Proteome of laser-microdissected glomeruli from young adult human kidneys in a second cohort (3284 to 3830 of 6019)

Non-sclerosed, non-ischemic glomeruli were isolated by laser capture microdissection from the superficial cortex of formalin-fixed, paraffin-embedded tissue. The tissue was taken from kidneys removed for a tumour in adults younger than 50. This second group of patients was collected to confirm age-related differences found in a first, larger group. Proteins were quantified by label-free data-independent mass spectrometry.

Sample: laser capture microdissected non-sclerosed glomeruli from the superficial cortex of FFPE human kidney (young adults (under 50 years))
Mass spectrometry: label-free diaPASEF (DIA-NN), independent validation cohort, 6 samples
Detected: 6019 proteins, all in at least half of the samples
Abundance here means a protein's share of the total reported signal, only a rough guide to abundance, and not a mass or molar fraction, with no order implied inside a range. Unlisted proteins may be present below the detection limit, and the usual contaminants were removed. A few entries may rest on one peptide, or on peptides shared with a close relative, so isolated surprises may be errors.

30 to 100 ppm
Gene,Protein name
ABCE1,ATP-binding cassette sub-family E member 1
ACACA,Acetyl-CoA carboxylase 1
ADAMTSL4,ADAMTS-like protein 4
AGAP3,"Arf-GAP with GTPase, ANK repeat and PH domain-containing protein 3"
AGPAT3,1-acyl-sn-glycerol-3-phosphate acyltransferase gamma
ANK2,Ankyrin-2
AOX1,Aldehyde oxidase
AP1S1,AP-1 complex subunit sigma-1A
AP1S2,AP-1 complex subunit sigma-2
APOF,Apolipoprotein F
ARG1,Arginase-1
ARHGAP29,Rho GTPase-activating protein 29
ARL2BP,ADP-ribosylation factor-like protein 2-binding protein
ARSA,Arylsulfatase A
ATL1,Atlastin-1
ATXN3,Ataxin-3
BAIAP2,BAR/IMD domain-containing adapter protein 2
BPNT2,"Golgi-resident adenosine 3',5'-bisphosphate 3'-phosphatase"
BTF3,Transcription factor BTF3
CAPN5,Calpain-5
CAPN7,Calpain-7
CCDC43,Coiled-coil domain-containing protein 43
CCNY,Cyclin-Y
CD14,Monocyte differentiation antigen CD14
CD63,CD63 antigen
CDC14A,Dual specificity protein phosphatase CDC14A
CDC73,Parafibromin
CDH11,Cadherin-11
CDK9,Cyclin-dependent kinase 9
CLCC1,Chloride channel CLIC-like protein 1
CLMN,Calmin
CLUH,Clustered mitochondria protein homolog
CNBP,CCHC-type zinc finger nucleic acid binding protein
COG2,Conserved oligomeric Golgi complex subunit 2
COMMD9,COMM domain-containing protein 9
COQ6,"Ubiquinone biosynthesis monooxygenase COQ6, mitochondrial"
CRIP1,Cysteine-rich protein 1
CTDSPL,CTD small phosphatase-like protein
CTNNBIP1,Beta-catenin-interacting protein 1
CTTNBP2NL,CTTNBP2 N-terminal-like protein
CWC15,Spliceosome-associated protein CWC15 homolog
CYP4A11,Cytochrome P450 4A11
DAB2IP,Disabled homolog 2-interacting protein
DAP3,Small ribosomal subunit protein mS29
DDX27,Probable ATP-dependent RNA helicase DDX27
DDX3Y,ATP-dependent RNA helicase DDX3Y
DENND10,DENN domain-containing protein 10
DENND4C,DENN domain-containing protein 4C
DPY19L3,Protein C-mannosyl-transferase DPY19L3
EMC3,ER membrane protein complex subunit 3
EMG1,Ribosomal RNA small subunit methyltransferase NEP1
ENDOG,"Endonuclease G, mitochondrial"
FAM107B,Protein FAM107B
FAM114A2,Protein FAM114A2
FBN3,Fibrillin-3
FBXO22,F-box only protein 22
FBXO7,F-box only protein 7
FDX2,"Ferredoxin-2, mitochondrial"
FHIT,Bis(5'-adenosyl)-triphosphatase
FLT4,Vascular endothelial growth factor receptor 3
FMNL2,Formin-like protein 2
FNBP1,Formin-binding protein 1
G3BP2,Ras GTPase-activating protein-binding protein 2
GBP4,Guanylate-binding protein 4
GGPS1,Geranylgeranyl pyrophosphate synthase
GIPC2,PDZ domain-containing protein GIPC2
GNA14,Guanine nucleotide-binding protein subunit alpha-14
GNG7,Guanine nucleotide-binding protein G(I)/G(S)/G(O) subunit gamma-7
GOLGA3,Golgin subfamily A member 3
GOLGB1,Golgin subfamily B member 1
GOPC,Golgi-associated PDZ and coiled-coil motif-containing protein
GPX8,Probable glutathione peroxidase 8
GSK3A,Glycogen synthase kinase-3 alpha
GUK1,Guanylate kinase
GUSB,Beta-glucuronidase
HLA-DMB,"HLA class II histocompatibility antigen, DM beta chain"
HMBOX1,Homeobox-containing protein 1
HSBP1,Heat shock factor-binding protein 1
HSF1,Heat shock factor protein 1
HSPB6,Heat shock protein beta-6
HSPH1,Heat shock protein 105 kDa
IGF1R,Insulin-like growth factor 1 receptor
IL6ST,Interleukin-6 receptor subunit beta
INPPL1,"Phosphatidylinositol 3,4,5-trisphosphate 5-phosphatase 2"
ITCH,E3 ubiquitin-protein ligase Itchy homolog
ITSN1,Intersectin-1
KCTD21,BTB/POZ domain-containing protein KCTD21
LACTB,"Serine beta-lactamase-like protein LACTB, mitochondrial"
LEMD3,Inner nuclear membrane protein Man1
LGALSL,Galectin-related protein
LSM14A,Protein LSM14 homolog A
MAGT1,Dolichyl-diphosphooligosaccharide--protein glycosyltransferase subunit MAGT1
MAN2A1,Alpha-mannosidase 2
MAN2A2,Alpha-mannosidase 2x
MBNL2,Muscleblind-like protein 2
MCRIP1,Mapk-regulated corepressor-interacting protein 1
MELTF,Melanotransferrin
METAP1,Methionine aminopeptidase 1
MFSD6,Major facilitator superfamily domain-containing protein 6
MICAL1,[F-actin]-monooxygenase MICAL1
MICALL1,MICAL-like protein 1
MPG,DNA-3-methyladenine glycosylase
MRPL15,Large ribosomal subunit protein uL15m
MRPL43,Large ribosomal subunit protein mL43
MST1,Hepatocyte growth factor-like protein
MTSS2,Protein MTSS 2
MVD,Diphosphomevalonate decarboxylase
MYCBP,c-Myc-binding protein
MYDGF,Myeloid-derived growth factor
MZT2B,Mitotic-spindle organizing protein 2B
NAA50,N-alpha-acetyltransferase 50
NAPSA,Napsin-A
NARS2,Asparaginyl-tRNA synthetase
NF1,Neurofibromin
NFKB2,Nuclear factor NF-kappa-B p100 subunit
NMD3,60S ribosomal export protein NMD3
NTAN1,Protein N-terminal asparagine amidohydrolase
NUBP2,Cytosolic Fe-S cluster assembly factor NUBP2
NUDT19,Acyl-coenzyme A diphosphatase NUDT19
NUDT3,Diphosphoinositol polyphosphate phosphohydrolase 1
NUP133,Nuclear pore complex protein Nup133
NUP43,Nucleoporin Nup43
OPA3,Optic atrophy 3 protein
PCMTD1,Protein-L-isoaspartate O-methyltransferase domain-containing protein 1
PDPK1,3-phosphoinositide-dependent protein kinase 1
PDS5A,Sister chromatid cohesion protein PDS5 homolog A
PDS5B,Sister chromatid cohesion protein PDS5 homolog B
PF4,Platelet factor 4
PHIP,PH-interacting protein
PHKG2,"Phosphorylase b kinase gamma catalytic chain, liver/testis isoform"
PI4KA,Phosphatidylinositol 4-kinase alpha
PIEZO1,Piezo-type mechanosensitive ion channel component 1
PIGR,Polymeric immunoglobulin receptor
PITRM1,"Presequence protease, mitochondrial"
PLXND1,Plexin-D1
PNN,Pinin
PPP1R8,Nuclear inhibitor of protein phosphatase 1
PPP6R1,Serine/threonine-protein phosphatase 6 regulatory subunit 1
PQBP1,Polyglutamine-binding protein 1
PRKCD,Protein kinase C delta type
PRSS23,Serine protease 23
PSMG1,Proteasome assembly chaperone 1
PTPN9,Tyrosine-protein phosphatase non-receptor type 9
PUS1,Pseudouridylate synthase 1 homolog
Q6ZSR9,Uncharacterized protein FLJ45252
RAB33B,Ras-related protein Rab-33B
RAVER1,Ribonucleoprotein PTB-binding 1
RBSN,Rabenosyn-5
RHOB,Rho-related GTP-binding protein RhoB
RING1,E3 ubiquitin-protein ligase RING1
RIPK1,Receptor-interacting serine/threonine-protein kinase 1
RMC1,Regulator of MON1-CCZ1 complex
RNF126,E3 ubiquitin-protein ligase RNF126
RNF20,E3 ubiquitin-protein ligase BRE1A
RNF213,E3 ubiquitin-protein ligase RNF213
RNPS1,RNA-binding protein with serine-rich domain 1
RPTOR,Regulatory-associated protein of mTOR
SAFB2,Scaffold attachment factor B2
SAR1B,Small COPII coat GTPase SAR1B
SDR39U1,Epimerase family protein SDR39U1
SEC23IP,SEC23-interacting protein
SELENOM,Selenoprotein M
SETD7,Histone-lysine N-methyltransferase SETD7
SIRT2,NAD-dependent protein deacetylase sirtuin-2
SMARCA1,SWI/SNF-related matrix-associated actin-dependent regulator of chromatin subfamily A member 1
SNX30,Sorting nexin-30
SORL1,Sortilin-related receptor
SRP54,Signal recognition particle subunit SRP54
SRP72,Signal recognition particle subunit SRP72
STK25,Serine/threonine-protein kinase 25
STK26,Serine/threonine-protein kinase 26
STK4,Serine/threonine-protein kinase 4
TACC1,Transforming acidic coiled-coil-containing protein 1
TBC1D20,TBC1 domain family member 20
TBCC,Tubulin-specific chaperone C
THOC2,THO complex subunit 2
THSD4,Thrombospondin type-1 domain-containing protein 4
TLE5,TLE family member 5
TLR3,Toll-like receptor 3
TMBIM1,Protein lifeguard 3
TMTC3,Protein O-mannosyl-transferase TMTC3
TOMM20,Mitochondrial import receptor subunit TOM20 homolog
TP53RK,EKC/KEOPS complex subunit TP53RK
TPMT,Thiopurine S-methyltransferase
TRAPPC8,Trafficking protein particle complex subunit 8
TRIM47,E3 ubiquitin-protein ligase TRIM47
TRIP11,Thyroid receptor-interacting protein 11
TRIR,Telomerase RNA component interacting RNase
TRPM4,Transient receptor potential cation channel subfamily M member 4
TSKU,Tsukushi
TSPAN6,Tetraspanin-6
TUBB1,Tubulin beta-1 chain
TUBB8,Tubulin beta-8 chain
TUBGCP3,Gamma-tubulin complex component 3
U2AF1,Splicing factor U2AF 35 kDa subunit
UBFD1,Ubiquitin domain-containing protein UBFD1
UPB1,Beta-ureidopropionase
USP4,Ubiquitin carboxyl-terminal hydrolase 4
USP7,Ubiquitin carboxyl-terminal hydrolase 7
VAMP7,Vesicle-associated membrane protein 7
VPS51,Vacuolar protein sorting-associated protein 51 homolog
VPS8,Vacuolar protein sorting-associated protein 8 homolog
WDR11,WD repeat-containing protein 11
WDR18,WD repeat-containing protein 18
WDR81,WD repeat-containing protein 81
WIPI2,WD repeat domain phosphoinositide-interacting protein 2
XAB2,Pre-mRNA-splicing factor SYF1
XPOT,Exportin-T
YARS2,"Tyrosine--tRNA ligase, mitochondrial"
YLPM1,YLP motif-containing protein 1
ZNF326,DBIRD complex subunit ZNF326
ZPR1,Zinc finger protein ZPR1
ZRANB2,Zinc finger Ran-binding domain-containing protein 2
ZSCAN18,Zinc finger and SCAN domain-containing protein 18

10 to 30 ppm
Gene name,Protein name
AAAS,Aladin
ABHD12,Lysophosphatidylserine lipase ABHD12
ABI2,Abl interactor 2
ABRAXAS2,BRISC complex subunit Abraxas 2
ACE,Angiotensin-converting enzyme
ACSS1,"Acetyl-coenzyme A synthetase 2-like, mitochondrial"
ACTR3B,Actin-related protein 3B
ADGRL2,Adhesion G protein-coupled receptor L2
ADSS1,Adenylosuccinate synthetase isozyme 1
ALKBH5,RNA demethylase ALKBH5
APOOL,MICOS complex subunit MIC27
ARAP3,"Arf-GAP with Rho-GAP domain, ANK repeat and PH domain-containing protein 3"
ARHGEF10L,Rho guanine nucleotide exchange factor 10-like protein
ARMC10,Armadillo repeat-containing protein 10
ARMT1,Damage-control phosphatase ARMT1
ASCC3,Activating signal cointegrator 1 complex subunit 3
ASH2L,Set1/Ash2 histone methyltransferase complex subunit ASH2
ASPSCR1,Tether containing UBX domain for GLUT4
ATG7,Ubiquitin-like modifier-activating enzyme ATG7
ATM,Serine-protein kinase ATM
ATP11A,Phospholipid-transporting ATPase IH
ATP11C,Phospholipid-transporting ATPase IG
ATP6V1F,V-type proton ATPase subunit F
AUP1,Lipid droplet-regulating VLDL assembly factor AUP1
BABAM2,BRISC and BRCA1-A complex member 2
BAD,Bcl2-associated agonist of cell death
BAG2,BAG family molecular chaperone regulator 2
BCKDHB,"2-oxoisovalerate dehydrogenase subunit beta, mitochondrial"
BDH1,"D-beta-hydroxybutyrate dehydrogenase, mitochondrial"
BET1,BET1 homolog
BIN3,Bridging integrator 3
BLOC1S1,Biogenesis of lysosome-related organelles complex 1 subunit 1
BLOC1S5,Biogenesis of lysosome-related organelles complex 1 subunit 5
BRI3BP,BRI3-binding protein
C11orf98,Uncharacterized protein C11orf98
C12orf57,Protein C10
CALCOCO1,Calcium-binding and coiled-coil domain-containing protein 1
CASP3,Caspase-3
CBFB,Core-binding factor subunit beta
CD55,Complement decay-accelerating factor
CDC42EP3,Cdc42 effector protein 3
CETN2,Centrin-2
CHMP1A,Charged multivesicular body protein 1a
CHMP2B,Charged multivesicular body protein 2b
CLPB,Mitochondrial disaggregase
CLPP,"ATP-dependent Clp protease proteolytic subunit, mitochondrial"
CLPX,"ATP-dependent clpX-like chaperone, mitochondrial"
CNNM3,Metal transporter CNNM3
CNPY3,Protein canopy homolog 3
COG3,Conserved oligomeric Golgi complex subunit 3
COG5,Conserved oligomeric Golgi complex subunit 5
COG6,Conserved oligomeric Golgi complex subunit 6
COMMD5,COMM domain-containing protein 5
COMTD1,Catechol O-methyltransferase domain-containing protein 1
COPG2,Coatomer subunit gamma-2
COQ8A,"Atypical kinase COQ8A, mitochondrial"
COX20,"Cytochrome c oxidase assembly protein COX20, mitochondrial"
CPD,Carboxypeptidase D
CPSF3,Cleavage and polyadenylation specificity factor subunit 3
CSTF2,Cleavage stimulation factor subunit 2
CTDSP1,Carboxy-terminal domain RNA polymerase II polypeptide A small phosphatase 1
CTF1,Cardiotrophin-1
CUL2,Cullin-2
CUX1,Protein CASP
CXCL12,Stromal cell-derived factor 1
DAPK3,Death-associated protein kinase 3
DCAKD,Dephospho-CoA kinase domain-containing protein
DCUN1D5,DCN1-like protein 5
DDX18,ATP-dependent RNA helicase DDX18
DHX29,ATP-dependent RNA helicase DHX29
DIP2B,Disco-interacting protein 2 homolog B
DIS3L2,DIS3-like exonuclease 2
DRAP1,Dr1-associated corepressor
EDC4,Enhancer of mRNA-decapping protein 4
EFR3A,Protein EFR3 homolog A
EGFL7,Epidermal growth factor-like protein 7
ELF1,ETS-related transcription factor Elf-1
EMID1,EMI domain-containing protein 1
FAM234A,Protein FAM234A
FAM3C,Protein FAM3C
FARP2,"FERM, ARHGEF and pleckstrin domain-containing protein 2"
FARS2,"Phenylalanine--tRNA ligase, mitochondrial"
FBXL8,F-box/LRR-repeat protein 8
FHOD1,FH1/FH2 domain-containing protein 1
FKBP8,Peptidyl-prolyl cis-trans isomerase FKBP8
FN3KRP,Ketosamine-3-kinase
FOXC1,Forkhead box protein C1
FTO,Alpha-ketoglutarate-dependent dioxygenase FTO
FUNDC2,FUN14 domain-containing protein 2
GATA3,Trans-acting T-cell-specific transcription factor GATA-3
GBA1,Lysosomal acid glucosylceramidase
GCLM,Glutamate--cysteine ligase regulatory subunit
GFOD1,Glucose-fructose oxidoreductase domain-containing protein 1
GFOD2,Glucose-fructose oxidoreductase domain-containing protein 2
GLRX5,"Glutaredoxin-related protein 5, mitochondrial"
GOLGA2,Golgin subfamily A member 2
GOLPH3,Golgi phosphoprotein 3
GOSR1,Golgi SNAP receptor complex member 1
GP1BA,Platelet glycoprotein Ib alpha chain
GPSM1,G-protein-signaling modulator 1
GPT,Alanine aminotransferase 1
GSK3B,Glycogen synthase kinase-3 beta
GTF2A1,Transcription initiation factor IIA subunit 1
GTPBP4,GTP-binding protein 4
HARS2,"Histidine--tRNA ligase, mitochondrial"
HDAC7,Histone deacetylase 7
HMOX2,Heme oxygenase 2
HNRNPLL,Heterogeneous nuclear ribonucleoprotein L-like
HOMER3,Homer protein homolog 3
HSD17B11,Estradiol 17-beta-dehydrogenase 11
HTATSF1,17S U2 SnRNP complex component HTATSF1
IAH1,Isoamyl acetate-hydrolyzing esterase 1 homolog
ICOSLG,ICOS ligand
IGFBP2,Insulin-like growth factor-binding protein 2
IGFBP3,Insulin-like growth factor-binding protein 3
IGFBP6,Insulin-like growth factor-binding protein 6
IGHV3-35,Probable non-functional immunoglobulin heavy variable 3-35
IRAK4,Interleukin-1 receptor-associated kinase 4
ISCA2,"Iron-sulfur cluster assembly 2 homolog, mitochondrial"
ITSN2,Intersectin-2
IWS1,Protein IWS1 homolog
JPT1,Jupiter microtubule associated homolog 1
KIAA2013,Uncharacterized protein KIAA2013
KIF3B,Kinesin-like protein KIF3B
KIFAP3,Kinesin-associated protein 3
KLC2,Kinesin light chain 2
KRR1,KRR1 small subunit processome component homolog
LAMTOR4,Ragulator complex protein LAMTOR4
LCLAT1,Lysocardiolipin acyltransferase 1
LCMT1,Leucine carboxyl methyltransferase 1
LMF2,Lipase maturation factor 2
LPCAT1,Lysophosphatidylcholine acyltransferase 1
LRRC45,Leucine-rich repeat-containing protein 45
LSM8,U6 snRNA-associated Sm-like protein LSm8
LYAR,Cell growth-regulating nucleolar protein
LYPLA2,Acyl-protein thioesterase 2
MAN1A1,"Mannosyl-oligosaccharide 1,2-alpha-mannosidase IA"
MAN2B2,Epididymis-specific alpha-mannosidase
MANF,Mesencephalic astrocyte-derived neurotrophic factor
MAP4K3,Mitogen-activated protein kinase kinase kinase kinase 3
MAP7,Ensconsin
MAPKAPK2,MAP kinase-activated protein kinase 2
MAZ,Myc-associated zinc finger protein
MBNL1,Muscleblind-like protein 1
METTL14,N(6)-adenosine-methyltransferase non-catalytic subunit METTL14
METTL26,Methyltransferase-like 26
MFAP1,Microfibrillar-associated protein 1
MFSD1,Lysosomal dipeptide transporter MFSD1
MIA3,Transport and Golgi organization protein 1 homolog
MIEN1,Migration and invasion enhancer 1
MMTAG2,Multiple myeloma tumor-associated protein 2
MOCS3,Adenylyltransferase and sulfurtransferase MOCS3
MON1B,Vacuolar fusion protein MON1 homolog B
MPZL1,Myelin protein zero-like protein 1
MRPL3,Large ribosomal subunit protein uL3m
MRPL48,Large ribosomal subunit protein mL48
MSRB2,"Methionine-R-sulfoxide reductase B2, mitochondrial"
MTA1,Metastasis-associated protein MTA1
MTAP,S-methyl-5'-thioadenosine phosphorylase
MTFR1L,Mitochondrial fission regulator 1-like
MTMR12,Myotubularin-related protein 12
MTREX,Exosome RNA helicase MTR4
MYD88,Myeloid differentiation primary response protein MyD88
MYL3,Myosin light chain 3
MZT1,Mitotic-spindle organizing protein 1
NAB2,NGFI-A-binding protein 2
NCBP1,Nuclear cap-binding protein subunit 1
NDUFAB1,"Acyl carrier protein, mitochondrial"
NDUFAF2,NADH dehydrogenase [ubiquinone] 1 alpha subcomplex assembly factor 2
NDUFAF3,NADH dehydrogenase [ubiquinone] 1 alpha subcomplex assembly factor 3
NDUFS6,"NADH dehydrogenase [ubiquinone] iron-sulfur protein 6, mitochondrial"
NEDD4,E3 ubiquitin-protein ligase NEDD4
NKIRAS2,NF-kappa-B inhibitor-interacting Ras-like protein 2
NOTCH2,Neurogenic locus notch homolog protein 2
NUDCD1,NudC domain-containing protein 1
NUDT16L1,Tudor-interacting repair regulator protein
NUDT4,Diphosphoinositol polyphosphate phosphohydrolase 2
NUMBL,Numb-like protein
NUP153,Nuclear pore complex protein Nup153
NUP214,Nuclear pore complex protein Nup214
NXF1,Nuclear RNA export factor 1
OVCA2,Esterase OVCA2
PAAF1,Proteasomal ATPase-associated factor 1
PALM3,Paralemmin-3
PANK2,"Pantothenate kinase 2, mitochondrial"
PARP10,Protein mono-ADP-ribosyltransferase PARP10
PARVB,Beta-parvin
PCDHGC3,Protocadherin gamma-C3
PCOLCE,Procollagen C-endopeptidase enhancer 1
PDE4DIP,Myomegalin
PDE6D,"Retinal rod rhodopsin-sensitive cGMP 3',5'-cyclic phosphodiesterase subunit delta"
PDHX,"Pyruvate dehydrogenase protein X component, mitochondrial"
PDK3,"[Pyruvate dehydrogenase (acetyl-transferring)] kinase isozyme 3, mitochondrial"
PDLIM4,PDZ and LIM domain protein 4
PDZD8,PDZ domain-containing protein 8
PEX5,Peroxisomal targeting signal 1 receptor
PFKFB2,"6-phosphofructo-2-kinase/fructose-2,6-bisphosphatase 2"
PHF2,Lysine-specific demethylase PHF2
PHKA2,"Phosphorylase b kinase regulatory subunit alpha, liver isoform"
PHKB,Phosphorylase b kinase regulatory subunit beta
PHRF1,PHD and RING finger domain-containing protein 1
PHYKPL,5-phosphohydroxy-L-lysine phospho-lyase
PI4K2A,Phosphatidylinositol 4-kinase type 2-alpha
PIGT,GPI-anchor transamidase component PIGT
PLCD3,"1-phosphatidylinositol 4,5-bisphosphate phosphodiesterase delta-3"
PLEKHA1,Pleckstrin homology domain-containing family A member 1
PLEKHF2,Pleckstrin homology domain-containing family F member 2
PLEKHO1,Pleckstrin homology domain-containing family O member 1
PLTP,Phospholipid transfer protein
PM20D2,Xaa-Arg dipeptidase
PNKD,Probable thioesterase PNKD
POFUT2,GDP-fucose protein O-fucosyltransferase 2
POGLUT3,Protein O-glucosyltransferase 3
POLR1C,DNA-directed RNA polymerases I and III subunit RPAC1
POLR2L,"DNA-directed RNA polymerases I, II, and III subunit RPABC5"
PPAT,Amidophosphoribosyltransferase
PPIG,Peptidyl-prolyl cis-trans isomerase G
PPM1B,Protein phosphatase 1B
PPOX,Protoporphyrinogen oxidase
PPP2R5B,Serine/threonine-protein phosphatase 2A 56 kDa regulatory subunit beta isoform
PPP2R5E,Serine/threonine-protein phosphatase 2A 56 kDa regulatory subunit epsilon isoform
PPP3R1,Calcineurin subunit B type 1
PPP6C,Serine/threonine-protein phosphatase 6 catalytic subunit
PRG3,Proteoglycan 3
PRKAA2,5'-AMP-activated protein kinase catalytic subunit alpha-2
PRKD1,Serine/threonine-protein kinase D1
PRP4K,Serine/threonine-protein kinase PRP4 homolog
PRPF3,U4/U6 small nuclear ribonucleoprotein Prp3
PRPF4,U4/U6 small nuclear ribonucleoprotein Prp4
PRPF40A,Pre-mRNA-processing factor 40 homolog A
PRPH,Peripherin
PRPSAP1,Phosphoribosyl pyrophosphate synthase-associated protein 1
PTCD3,Small ribosomal subunit protein mS39
PTGES2,Prostaglandin E synthase 2
PTP4A2,Protein tyrosine phosphatase type IVA 2
PTPRC,Receptor-type tyrosine-protein phosphatase C
PTPRD,Receptor-type tyrosine-protein phosphatase delta
PUDP,Pseudouridine-5'-phosphatase
RAB27A,Ras-related protein Rab-27A
RAB3GAP1,Rab3 GTPase-activating protein catalytic subunit
RABGAP1,Rab GTPase-activating protein 1
RABGGTB,Geranylgeranyl transferase type-2 subunit beta
RASAL2,Ras GTPase-activating protein nGAP
RELL1,RELT-like protein 1
RGS10,Regulator of G-protein signaling 10
RMDN1,Regulator of microtubule dynamics protein 1
RNF11,RING finger protein 11
RPIA,Ribose-5-phosphate isomerase
RPRD1A,Regulation of nuclear pre-mRNA domain-containing protein 1A
RRAGC,Ras-related GTP-binding protein C
RTF1,RNA polymerase-associated protein RTF1 homolog
RWDD1,RWD domain-containing protein 1
SASH1,SAM and SH3 domain-containing protein 1
SCARF2,Scavenger receptor class F member 2
SCYL1,N-terminal kinase-like protein
SEC24A,Protein transport protein Sec24A
SELENOF,Selenoprotein F
SEPSECS,O-phosphoseryl-tRNA(Sec) selenium transferase
SF3B4,Splicing factor 3B subunit 4
SGPL1,Sphingosine-1-phosphate lyase 1
SHC1,SHC-transforming protein 1
SHOC2,Leucine-rich repeat protein SHOC-2
SIN3A,Paired amphipathic helix protein Sin3a
SKIC2,Superkiller complex protein 2
SLC12A7,Solute carrier family 12 member 7
SLC12A9,Solute carrier family 12 member 9
SLC16A2,Monocarboxylate transporter 8
SLC25A36,Solute carrier family 25 member 36
SLC25A46,Mitochondrial outer membrane protein SLC25A46
SLC4A4,Electrogenic sodium bicarbonate cotransporter 1
SLC66A3,Solute carrier family 66 member 3
SLC9A1,Sodium/hydrogen exchanger 1
SMAD6,Mothers against decapentaplegic homolog 6
SMIM24,Small integral membrane protein 24
SMTN,Smoothelin
SNX15,Sorting nexin-15
SNX33,Sorting nexin-33
SPECC1,Cytospin-B
SRA1,Steroid receptor RNA activator 1
SRPRA,Signal recognition particle receptor subunit alpha
STAG1,Cohesin subunit SA-1
STARD3NL,STARD3 N-terminal-like protein
STK10,Serine/threonine-protein kinase 10
STRADA,STE20-related kinase adapter protein alpha
SUGP2,SURP and G-patch domain-containing protein 2
SULT1C2,Sulfotransferase 1C2
SUPT6H,Transcription elongation factor SPT6
SYNE3,Nesprin-3
TACC2,Transforming acidic coiled-coil-containing protein 2
TAF15,TATA-binding protein-associated factor 2N
TAMALIN,Protein TAMALIN
TAOK2,Serine/threonine-protein kinase TAO2
TAPT1,Transmembrane anterior posterior transformation protein 1 homolog
TATDN3,Deoxyribonuclease TATDN3
TBC1D2B,TBC1 domain family member 2B
TCEAL4,Transcription elongation factor A protein-like 4
TERF2IP,Telomeric repeat-binding factor 2-interacting protein 1
TGFBRAP1,Transforming growth factor-beta receptor-associated protein 1
THOP1,Thimet oligopeptidase
TLE3,Transducin-like enhancer protein 3
TLN2,Talin-2
TMEM167A,Protein kish-A
TMEM184C,Transmembrane protein 184C
TRAPPC6B,Trafficking protein particle complex subunit 6B
TRIM56,E3 ubiquitin-protein ligase TRIM56
TRMT10C,tRNA methyltransferase 10 homolog C
TSFM,"Elongation factor Ts, mitochondrial"
TSSC4,U5 small nuclear ribonucleoprotein TSSC4
TUBB2B,Tubulin beta-2B chain
TYK2,Non-receptor tyrosine-protein kinase TYK2
UBAP2,Ubiquitin-associated protein 2
UBE3C,Ubiquitin-protein ligase E3C
UBE4A,Ubiquitin conjugation factor E4 A
UBE4B,Ubiquitin conjugation factor E4 B
UGT2A3,UDP-glucuronosyltransferase 2A3
UNC5B,Netrin receptor UNC5B
UNK,RING finger protein unkempt homolog
USP15,Ubiquitin carboxyl-terminal hydrolase 15
USP39,Ubiquitin carboxyl-terminal hydrolase 39
UXT,Protein UXT
VCPIP1,Deubiquitinating protein VCPIP1
VPS26C,Vacuolar protein sorting-associated protein 26C
WDR48,WD repeat-containing protein 48
XRCC1,DNA repair protein XRCC1
YIPF6,Protein YIPF6
ZC3H7B,Zinc finger CCCH domain-containing protein 7B
ZC3HAV1L,Zinc finger CCCH-type antiviral protein 1-like
ZFP36L2,mRNA decay activator protein ZFP36L2
ZFR,Zinc finger RNA-binding protein
ZFYVE16,Zinc finger FYVE domain-containing protein 16
ZNF592,Zinc finger protein 592
ZSWIM8,Zinc finger SWIM domain-containing protein 8
ZZEF1,Zinc finger ZZ-type and EF-hand domain-containing protein 1